## Schizosaccharomyces pombe Multifunctional tryptophan biosynthesis protein (trp1)

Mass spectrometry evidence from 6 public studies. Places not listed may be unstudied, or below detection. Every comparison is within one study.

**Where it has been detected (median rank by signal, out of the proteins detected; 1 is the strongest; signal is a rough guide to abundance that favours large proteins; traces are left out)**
* cultured cells — no. 370 of 1800 (4 studies, 260 to 460)

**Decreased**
* phosphate-free medium for 8 h vs before starvation — Schizosaccharomyces pombe whole-cell lysates — 1.4×
* phosphate-free medium for 12 h vs before starvation — Schizosaccharomyces pombe whole-cell lysates — 1.6×
* phosphate-free medium for 24 h vs before starvation — Schizosaccharomyces pombe whole-cell lysates — 1.8×

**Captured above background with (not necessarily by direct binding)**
* Epe1ΔN150-GFP pull-down vs untagged control — anti-GFP pull-downs from Schizosaccharomyces pombe cells — 14× (n=3)